# SPBC713.09 (Uncharacterized protein C713.09) in Schizosaccharomyces pombe

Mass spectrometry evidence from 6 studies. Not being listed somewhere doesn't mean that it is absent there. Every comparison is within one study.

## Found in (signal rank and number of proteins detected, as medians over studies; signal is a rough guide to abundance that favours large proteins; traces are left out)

cultured cells — rank 1100 of 2300 (3 studies, 240 to 1300)

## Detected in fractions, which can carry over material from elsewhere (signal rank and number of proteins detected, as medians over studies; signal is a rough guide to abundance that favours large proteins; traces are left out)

cultured cells, culture medium — rank 390 of 2800 (1 study)

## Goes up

thiamine (4 h, slp1 repression) vs 0 h [fission yeast p41-nmt1:slp1 cells grown in EMM]: 2.7x (n=4)
thiamine (5 h, slp1 repression) vs 0 h [fission yeast p41-nmt1:slp1 cells grown in EMM]: 3x (n=4)
thiamine (6 h, slp1 repression) vs 0 h [fission yeast p41-nmt1:slp1 cells grown in EMM]: 2.5x (n=4)
phosphate-free medium for 8 h vs before starvation [Schizosaccharomyces pombe whole-cell lysates]: 1.3x